# Putative glutamate--cysteine ligase regulatory subunit (SPCC737.06c), Schizosaccharomyces pombe

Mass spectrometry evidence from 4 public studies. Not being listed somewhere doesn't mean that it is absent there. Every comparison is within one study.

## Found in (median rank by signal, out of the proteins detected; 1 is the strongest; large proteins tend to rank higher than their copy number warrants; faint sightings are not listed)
• cultured cells [#750 of 1800 (4 studies, 710 to 1000)]

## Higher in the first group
• fission yeast p41-nmt1:slp1 cells grown in EMM; thiamine (4 h, slp1 repression) vs 0 h: 1.5x (n=4)
• fission yeast p41-nmt1:slp1 cells grown in EMM; thiamine (5 h, slp1 repression) vs 0 h: 1.7x (n=4)
• fission yeast p41-nmt1:slp1 cells grown in EMM; thiamine (6 h, slp1 repression) vs 0 h: 1.8x (n=4)